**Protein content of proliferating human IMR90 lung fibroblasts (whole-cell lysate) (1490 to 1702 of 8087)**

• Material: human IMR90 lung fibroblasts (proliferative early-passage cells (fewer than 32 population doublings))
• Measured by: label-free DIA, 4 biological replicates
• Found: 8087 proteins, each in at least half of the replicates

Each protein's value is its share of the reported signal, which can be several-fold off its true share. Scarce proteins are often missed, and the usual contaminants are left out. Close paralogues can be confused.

EHD4 (EH domain-containing protein 4) [Q9H223]: 80 ppm; EDC4 (Enhancer of mRNA-decapping protein 4) [Q6P2E9]: 80 ppm; DDX23 (Probable ATP-dependent RNA helicase DDX23) [Q9BUQ8]: 80 ppm; MXRA8 (Matrix remodeling-associated protein 8) [Q9BRK3]: 80 ppm; RAD23A (UV excision repair protein RAD23 homolog A) [P54725]: 79 ppm; HERC4 (Probable E3 ubiquitin-protein ligase HERC4) [Q5GLZ8]: 79 ppm; PCYT1A (Choline-phosphate cytidylyltransferase A) [P49585]: 79 ppm; RBM14 (RNA-binding protein 14) [Q96PK6]: 79 ppm; MRPL20 (Large ribosomal subunit protein bL20m) [Q9BYC9]: 79 ppm; SAMM50 (Sorting and assembly machinery component 50 homolog) [Q9Y512]: 79 ppm; AHCYL1 (S-adenosylhomocysteine hydrolase-like protein 1) [O43865]: 79 ppm; BZW2 (eIF5-mimic protein 1) [Q9Y6E2]: 79 ppm; ANPEP (Aminopeptidase N) [P15144]: 79 ppm; EIF4A2 (Eukaryotic initiation factor 4A-II) [Q14240]: 79 ppm; LAMB1 (Laminin subunit beta-1) [P07942]: 79 ppm; BAZ2A (Bromodomain adjacent to zinc finger domain protein 2A) [Q9UIF9]: 79 ppm.
TMOD3 (Tropomodulin-3) [Q9NYL9]: 79 ppm; BTF3L4 (Transcription factor BTF3 homolog 4) [Q96K17]: 78 ppm; GNA13 (Guanine nucleotide-binding protein subunit alpha-13) [Q14344]: 78 ppm; CTBP1 (C-terminal-binding protein 1) [Q13363]: 78 ppm; NCLN (BOS complex subunit NCLN) [Q969V3]: 78 ppm; NUBP2 (Cytosolic Fe-S cluster assembly factor NUBP2) [Q9Y5Y2]: 78 ppm; CAB39 (Calcium-binding protein 39) [Q9Y376]: 78 ppm; ENO2 (Gamma-enolase) [P09104]: 78 ppm; AP3D1 (AP-3 complex subunit delta-1) [O14617]: 78 ppm; NENF (Neudesin) [Q9UMX5]: 78 ppm; EIF2AK2 (Interferon-induced, double-stranded RNA-activated protein kinase) [P19525]: 78 ppm; FAM50A (Protein FAM50A) [Q14320]: 78 ppm; SPATS2L (SPATS2-like protein) [Q9NUQ6]: 78 ppm; PITPNB (Phosphatidylinositol transfer protein beta isoform) [P48739]: 78 ppm; CAPG (Macrophage-capping protein) [P40121]: 78 ppm; SORD (Sorbitol dehydrogenase) [Q00796]: 78 ppm.
NOP2 (28S rRNA (cytosine(4447)-C(5))-methyltransferase) [P46087]: 78 ppm; ITGAV (Integrin alpha-V) [P06756]: 78 ppm; MBNL1 (Muscleblind-like protein 1) [Q9NR56]: 78 ppm; UQCRQ (Cytochrome b-c1 complex subunit 8) [O14949]: 78 ppm; ETHE1 (Persulfide dioxygenase ETHE1, mitochondrial) [O95571]: 78 ppm; LSS (Lanosterol synthase) [P48449]: 77 ppm; SUCLG1 (Succinate--CoA ligase [ADP/GDP-forming] subunit alpha, mitochondrial) [P53597]: 77 ppm; CCAR2 (Cell cycle and apoptosis regulator protein 2) [Q8N163]: 77 ppm; AIMP1 (Aminoacyl tRNA synthase complex-interacting multifunctional protein 1) [Q12904]: 77 ppm; HLA-E (HLA class I histocompatibility antigen, alpha chain E) [P13747]: 77 ppm; UFD1 (Ubiquitin recognition factor in ER-associated degradation protein 1) [Q92890]: 77 ppm; ACBD3 (Golgi resident protein GCP60) [Q9H3P7]: 77 ppm; SCYL1 (N-terminal kinase-like protein) [Q96KG9]: 77 ppm; PDXK (Pyridoxal kinase) [O00764]: 77 ppm; HDAC6 (Protein deacetylase HDAC6) [Q9UBN7]: 77 ppm; UCK2 (Uridine-cytidine kinase 2) [Q9BZX2]: 77 ppm.
FLOT1 (Flotillin-1) [O75955]: 77 ppm; ATP6AP1 (V-type proton ATPase subunit S1) [Q15904]: 77 ppm; KTN1 (Kinectin) [Q86UP2]: 77 ppm; CHTF18 (Chromosome transmission fidelity protein 18 homolog) [Q8WVB6]: 77 ppm; KRR1 (KRR1 small subunit processome component homolog) [Q13601]: 77 ppm; CORO2B (Coronin-2B) [Q9UQ03]: 76 ppm; LRPAP1 (Alpha-2-macroglobulin receptor-associated protein) [P30533]: 76 ppm; STAT3 (Signal transducer and activator of transcription 3) [P40763]: 76 ppm; SH3BGRL (Adapter SH3BGRL) [O75368]: 76 ppm; TMEM167A (Protein kish-A) [Q8TBQ9]: 76 ppm; FIBP (Acidic fibroblast growth factor intracellular-binding protein) [O43427]: 76 ppm; ACSL3 (Fatty acid CoA ligase Acsl3) [O95573]: 76 ppm; ROCK2 (Rho-associated protein kinase 2) [O75116]: 76 ppm; MAPKAPK2 (MAP kinase-activated protein kinase 2) [P49137]: 76 ppm; ARFGAP1 (ADP-ribosylation factor GTPase-activating protein 1) [Q8N6T3]: 76 ppm; RIC8A (Chaperone Ric-8A) [Q9NPQ8]: 76 ppm.
SPECC1L (Cytospin-A) [A0A494C1J1]: 76 ppm; ALDH1B1 (Aldehyde dehydrogenase X, mitochondrial) [P30837]: 76 ppm; CRIP2 (Cysteine-rich protein 2) [P52943]: 76 ppm; DNAJA2 (DnaJ homolog subfamily A member 2) [O60884]: 76 ppm; NUCB1 (Nucleobindin-1) [Q02818]: 75 ppm; TMED5 (Transmembrane emp24 domain-containing protein 5) [Q9Y3A6]: 75 ppm; ACSL4 (Long-chain-fatty-acid--CoA ligase 4) [O60488]: 75 ppm; LRRFIP1 (Leucine-rich repeat flightless-interacting protein 1) [Q32MZ4]: 75 ppm; FAHD1 (Oxaloacetate tautomerase FAHD1, mitochondrial) [Q6P587]: 75 ppm; NPLOC4 (Nuclear protein localization protein 4 homolog) [Q8TAT6]: 75 ppm; PPP1CC (Serine/threonine-protein phosphatase PP1-gamma catalytic subunit) [P36873]: 75 ppm; TOMM70 (Mitochondrial import receptor subunit TOM70) [O94826]: 75 ppm; HADH (Hydroxyacyl-coenzyme A dehydrogenase, mitochondrial) [Q16836]: 75 ppm; AKR7A2 (Aflatoxin B1 aldehyde reductase member 2) [O43488]: 75 ppm; PHF5A (PHD finger-like domain-containing protein 5A) [Q7RTV0]: 75 ppm; IPO4 (Importin-4) [Q8TEX9]: 75 ppm.
IDH3A (Isocitrate dehydrogenase [NAD] subunit alpha, mitochondrial) [P50213]: 74 ppm; EDF1 (Endothelial differentiation-related factor 1) [O60869]: 74 ppm; DLAT (Dihydrolipoyllysine-residue acetyltransferase component of pyruvate dehydrogenase complex, mitochondrial) [P10515]: 74 ppm; GNPAT (Dihydroxyacetone phosphate acyltransferase) [O15228]: 74 ppm; ARHGAP17 (Rho GTPase-activating protein 17) [Q68EM7]: 74 ppm; CARS1 (Cysteine--tRNA ligase, cytoplasmic) [P49589]: 74 ppm; ERO1A (ERO1-like protein alpha) [Q96HE7]: 74 ppm; BAG6 (Large proline-rich protein BAG6) [P46379]: 74 ppm; SMC4 (Structural maintenance of chromosomes protein 4) [Q9NTJ3]: 74 ppm; RCC1 (Regulator of chromosome condensation) [P18754]: 74 ppm; XPO7 (Exportin-7) [Q9UIA9]: 74 ppm; LMF2 (Lipase maturation factor 2) [Q9BU23]: 74 ppm; GRPEL1 (GrpE protein homolog 1, mitochondrial) [Q9HAV7]: 74 ppm; LXN (Latexin) [Q9BS40]: 74 ppm; MYG1 (MYG1 exonuclease) [Q9HB07]: 73 ppm; RINT1 (RAD50-interacting protein 1) [Q6NUQ1]: 73 ppm.
PRPF40A (Pre-mRNA-processing factor 40 homolog A) [O75400]: 73 ppm; RFTN1 (Raftlin) [Q14699]: 73 ppm; COPS7A (COP9 signalosome complex subunit 7a) [Q9UBW8]: 73 ppm; MTAP (S-methyl-5'-thioadenosine phosphorylase) [B4DUC8]: 73 ppm; TGFB1I1 (Transforming growth factor beta-1-induced transcript 1 protein) [O43294]: 73 ppm; BPNT1 (3'(2'),5'-bisphosphate nucleotidase 1) [O95861]: 73 ppm; UBE2D1 (Ubiquitin-conjugating enzyme E2 D1) [P51668]: 73 ppm; NR2F6 (Nuclear receptor subfamily 2 group F member 6) [P10588]: 73 ppm; AK2 (Adenylate kinase 2, mitochondrial) [P54819]: 73 ppm; COPS3 (COP9 signalosome complex subunit 3) [Q9UNS2]: 73 ppm; LTA4H (Leukotriene A-4 hydrolase) [P09960]: 73 ppm; PYCR1 (Pyrroline-5-carboxylate reductase 1, mitochondrial) [P32322]: 73 ppm; SAFB (Scaffold attachment factor B1) [Q15424]: 73 ppm; GLRX5 (Glutaredoxin-related protein 5, mitochondrial) [Q86SX6]: 73 ppm; ACOT9 (Acyl-coenzyme A thioesterase 9, mitochondrial) [Q9Y305]: 73 ppm; NAA50 (N-alpha-acetyltransferase 50) [E7EQ69]: 73 ppm.
TRMT1 (tRNA (guanine(26)-N(2))-dimethyltransferase) [Q9NXH9]: 73 ppm; NRBP1 (Nuclear receptor-binding protein) [Q9UHY1]: 73 ppm; MRTO4 (mRNA turnover protein 4 homolog) [Q9UKD2]: 72 ppm; SNX12 (Sorting nexin-12) [Q9UMY4]: 72 ppm; RELN (Reelin) [P78509]: 72 ppm; UCHL3 (Ubiquitin carboxyl-terminal hydrolase isozyme L3) [P15374]: 72 ppm; ATXN10 (Ataxin-10) [Q9UBB4]: 72 ppm; AP3S1 (AP-3 complex subunit sigma-1) [Q92572]: 72 ppm; DOCK7 (Dedicator of cytokinesis protein 7) [Q96N67]: 72 ppm; DHCR7 (7-dehydrocholesterol reductase) [Q9UBM7]: 72 ppm; FYCO1 (FYVE and coiled-coil domain-containing protein 1) [Q9BQS8]: 72 ppm; DKC1 (H/ACA ribonucleoprotein complex subunit DKC1) [O60832]: 72 ppm; FSTL1 (Follistatin-related protein 1) [Q12841]: 72 ppm; PPP2R5A (Serine/threonine-protein phosphatase 2A 56 kDa regulatory subunit alpha isoform) [Q15172]: 72 ppm; PTPN11 (Tyrosine-protein phosphatase non-receptor type 11) [Q06124]: 72 ppm; RPF2 (Ribosome production factor 2 homolog) [Q9H7B2]: 72 ppm.
ASNS (Asparagine synthetase [glutamine-hydrolyzing]) [P08243]: 72 ppm; MAP2K3 (Dual specificity mitogen-activated protein kinase kinase 3) [P46734]: 72 ppm; PGM1 (Phosphoglucomutase-1) [P36871]: 72 ppm; TPP1 (Tripeptidyl-peptidase 1) [O14773]: 71 ppm; PDS5A (Sister chromatid cohesion protein PDS5 homolog A) [Q29RF7]: 71 ppm; ABCC4 (ATP-binding cassette sub-family C member 4) [O15439]: 71 ppm; EPHA2 (Ephrin type-A receptor 2) [P29317]: 71 ppm; SRGAP2 (SLIT-ROBO Rho GTPase-activating protein 2) [O75044]: 71 ppm; GNG12 (Guanine nucleotide-binding protein G(I)/G(S)/G(O) subunit gamma-12) [Q9UBI6]: 71 ppm; LARP7 (La-related protein 7) [Q4G0J3]: 71 ppm; STK17A (Serine/threonine-protein kinase 17A) [Q9UEE5]: 71 ppm; LRP10 (Low-density lipoprotein receptor-related protein 10) [Q7Z4F1]: 71 ppm; TRA2B (Transformer-2 protein homolog beta) [P62995]: 71 ppm; PDGFRB (Platelet-derived growth factor receptor beta) [P09619]: 71 ppm; ADAM9 (Disintegrin and metalloproteinase domain-containing protein 9) [Q13443]: 70 ppm; YIF1B (Protein YIF1B) [Q5BJH7]: 70 ppm.
PPP2R1B (Serine/threonine-protein phosphatase 2A 65 kDa regulatory subunit A beta isoform) [P30154]: 70 ppm; DHRS7 (Dehydrogenase/reductase SDR family member 7) [Q9Y394]: 70 ppm; NUP93 (Nuclear pore complex protein Nup93) [Q8N1F7]: 70 ppm; ERAP1 (Endoplasmic reticulum aminopeptidase 1) [Q9NZ08]: 70 ppm; PPP6C (Serine/threonine-protein phosphatase 6 catalytic subunit) [O00743]: 70 ppm; CUL4B (Cullin-4B) [Q13620]: 70 ppm; EIF2A (Eukaryotic translation initiation factor 2A) [Q9BY44]: 70 ppm; NSDHL (Sterol-4-alpha-carboxylate 3-dehydrogenase, decarboxylating) [Q15738]: 70 ppm; BAG3 (BAG family molecular chaperone regulator 3) [O95817]: 70 ppm; RUSF1 (RUS family member 1) [Q96GQ5]: 70 ppm; DNAJB4 (DnaJ homolog subfamily B member 4) [Q9UDY4]: 70 ppm; SRP9 (Signal recognition particle 9 kDa protein) [P49458]: 70 ppm; ANKRD13A (Ankyrin repeat domain-containing protein 13A) [Q8IZ07]: 70 ppm; NCSTN (Nicastrin) [Q92542]: 70 ppm; FADS2 (Acyl-CoA 6-desaturase) [O95864]: 69 ppm; SMARCE1 (SWI/SNF-related matrix-associated actin-dependent regulator of chromatin subfamily E member 1) [Q969G3]: 69 ppm.
SEC24C (Protein transport protein Sec24C) [P53992]: 69 ppm; NAXE (NAD(P)H-hydrate epimerase) [Q8NCW5]: 69 ppm; CBX3 (Chromobox protein homolog 3) [Q13185]: 69 ppm; PIN1 (Peptidyl-prolyl cis-trans isomerase NIMA-interacting 1) [Q13526]: 69 ppm; EIF2B1 (Translation initiation factor eIF2B subunit alpha) [Q14232]: 69 ppm; FRMD6 (FERM domain-containing protein 6) [Q96NE9]: 69 ppm; CTSA (Lysosomal protective protein) [P10619]: 69 ppm; PLXNB2 (Plexin-B2) [O15031]: 69 ppm; SMURF2 (E3 ubiquitin-protein ligase SMURF2) [Q9HAU4]: 69 ppm; LARP1 (La-related protein 1) [Q6PKG0]: 69 ppm; MAP4K4 (non-specific serine/threonine protein kinase) [G5E948]: 69 ppm; NDUFS3 (NADH dehydrogenase [ubiquinone] iron-sulfur protein 3, mitochondrial) [O75489]: 69 ppm; LACTB (Serine beta-lactamase-like protein LACTB, mitochondrial) [P83111]: 69 ppm; SLC7A5 (Large neutral amino acids transporter small subunit 1) [Q01650]: 69 ppm; PRKCA (Protein kinase C alpha type) [P17252]: 69 ppm; RELA (Transcription factor p65) [Q04206]: 69 ppm.
EXOSC10 (Exosome complex component 10) [Q01780]: 69 ppm; CHMP5 (Charged multivesicular body protein 5) [Q9NZZ3]: 69 ppm; ATP5MF-PTCD1 (Pentatricopeptide repeat-containing protein 1, mitochondrial) [G3V325]: 68 ppm; MLEC (Malectin) [Q14165]: 68 ppm; DAD1 (Dolichyl-diphosphooligosaccharide--protein glycosyltransferase subunit DAD1) [P61803]: 68 ppm; ACACA (Acetyl-CoA carboxylase 1) [Q13085]: 68 ppm; MAD2L1 (Mitotic spindle assembly checkpoint protein MAD2A) [Q13257]: 68 ppm; CADM1 (Cell adhesion molecule 1) [Q9BY67]: 68 ppm; AKR1C2 (Aldo-keto reductase family 1 member C2) [P52895]: 68 ppm; SDF2L1 (Stromal cell-derived factor 2-like protein 1) [Q9HCN8]: 68 ppm; CNN1 (Calponin-1) [P51911]: 68 ppm; NDUFV1 (NADH dehydrogenase [ubiquinone] flavoprotein 1, mitochondrial) [P49821]: 68 ppm; TMED7 (Transmembrane emp24 domain-containing protein 7) [Q9Y3B3]: 68 ppm; TOR1AIP1 (Torsin-1A-interacting protein 1) [Q5JTV8]: 68 ppm; BCCIP (BRCA2 and CDKN1A-interacting protein) [Q9P287]: 68 ppm; WDR82 (WD repeat-containing protein 82) [Q6UXN9]: 68 ppm.
DPM1 (Dolichol-phosphate mannosyltransferase subunit 1) [O60762]: 68 ppm; MRPL44 (Large ribosomal subunit protein mL44) [Q9H9J2]: 68 ppm; DBI (Acyl-CoA-binding protein) [P07108]: 68 ppm; TBL1XR1 (F-box-like/WD repeat-containing protein TBL1XR1) [Q9BZK7]: 68 ppm; USP10 (Ubiquitin carboxyl-terminal hydrolase 10) [Q14694]: 68 ppm; PBDC1 (Protein PBDC1) [Q9BVG4]: 68 ppm; SERINC5 (Serine incorporator 5) [Q86VE9]: 68 ppm; MDC1 (Mediator of DNA damage checkpoint protein 1) [Q14676]: 68 ppm; GIPC1 (PDZ domain-containing protein GIPC1) [O14908]: 68 ppm; HMGN3 (High mobility group nucleosome-binding domain-containing protein 3) [A0A087WZE9]: 68 ppm; SPTLC2 (Serine palmitoyltransferase 2) [O15270]: 67 ppm; OSTC (Oligosaccharyltransferase complex subunit OSTC) [Q9NRP0]: 67 ppm; IFI16 (Gamma-interferon-inducible protein 16) [Q16666]: 67 ppm; EDEM3 (ER degradation-enhancing alpha-mannosidase-like protein 3) [Q9BZQ6]: 67 ppm; MBOAT7 (Membrane-bound acylglycerophosphatidylinositol O-acyltransferase MBOAT7) [Q96N66]: 67 ppm; COX15 (Heme A synthase COX15) [Q7KZN9]: 67 ppm.
SMARCA1 (SWI/SNF-related matrix-associated actin-dependent regulator of chromatin subfamily A member 1) [P28370]: 67 ppm; CHID1 (Chitinase domain-containing protein 1) [Q9BWS9]: 67 ppm; HEATR1 (HEAT repeat-containing protein 1) [Q9H583]: 67 ppm; PFDN6 (Prefoldin subunit 6) [O15212]: 67 ppm; ABHD12 (Lysophosphatidylserine lipase ABHD12) [Q8N2K0]: 67 ppm.